Aps – Aps, isoform A in Drosophila melanogaster

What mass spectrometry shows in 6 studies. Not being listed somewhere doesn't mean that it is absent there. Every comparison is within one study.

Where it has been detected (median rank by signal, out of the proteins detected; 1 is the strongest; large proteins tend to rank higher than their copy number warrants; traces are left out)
- testis; rank 2000 of 5700 (1 study)
- larva; rank 2100 of 5100 (2 studies, 1500 to 2600)
- prepupa; rank 2500 of 6900 (1 study)
- S2R+ cells; rank 2700 of 4200 (1 study)
- whole body; rank 3300 of 4900 (2 studies, 2100 to 4400)

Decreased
- Drosophila S2R+ cells | Fl(2)d knockdown vs lacZ control knockdown | 1.5× (n=4)